== lipB, Octanoyltransferase in Escherichia coli [P60720] ==

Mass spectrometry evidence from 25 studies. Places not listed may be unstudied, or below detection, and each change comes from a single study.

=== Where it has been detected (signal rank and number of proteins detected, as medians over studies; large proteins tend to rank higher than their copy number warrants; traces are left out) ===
• cultured cells — no. 1300 of 2100 (22 studies, middle half 990 to 1400)
• cultured cells (Escherichia coli with Escherichia virus T7) — no. 1500 of 2700 (1 study)

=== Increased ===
• aerobic vs anaerobic growth, wild type — uropathogenic Escherichia coli CFT073 cells grown in MOPS glucose minimal medium — 1.6x (n=3)
• aerobic vs anaerobic growth, wild type — Escherichia coli K-12 MG1655 cells grown in MOPS glucose minimal medium — 2x (n=3)
• exponential phase vs lag phase — Escherichia coli K-12 DH5α cells grown in M9LB medium — 1.4x (n=3)
• exponential phase vs lag phase — OOPS interphase (protein-RNA adducts) from UV-cross-linked Escherichia coli K-12 DH5α cells grown in M9LB medium — 1.4x (n=3)
• 2,2'-dipyridyl (iron chelation) vs no chelator, in tusA deletion — Escherichia coli BW25113 cells grown anaerobically in LB with nitrate — 1.7x (n=3)

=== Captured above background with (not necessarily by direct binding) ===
• DXPS-ABP 1 adduct pull-down vs biotin control — pull-downs from Escherichia coli MG1655 lysate with immobilized DXPS-ABP 1 adducts — 8x (n=3, technical repeats)